**GTPBP4 Nucleolar GTP-binding protein 1, Sus scrofa [I3LJI6]**

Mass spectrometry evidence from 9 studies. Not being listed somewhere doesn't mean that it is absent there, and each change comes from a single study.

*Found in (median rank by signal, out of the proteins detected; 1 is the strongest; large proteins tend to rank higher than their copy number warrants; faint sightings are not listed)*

peripheral blood mononuclear cells [no. 210 of 2800 (1 study)]
pancreatic ductal organoids [no. 1900 of 8300 (1 study)]
granulosa cells [no. 1200 of 3100 (1 study)]
pancreas [no. 2600 of 6500 (2 studies, 2300 to 3000)]
cecum [no. 2000 of 3500 (1 study)]
anterior pituitary cells [no. 3200 of 6400 (1 study)]
proximal colon [no. 2400 of 3500 (1 study)]
liver [no. 3400 of 5600 (1 study)]
lung [no. 3800 of 6100 (1 study)]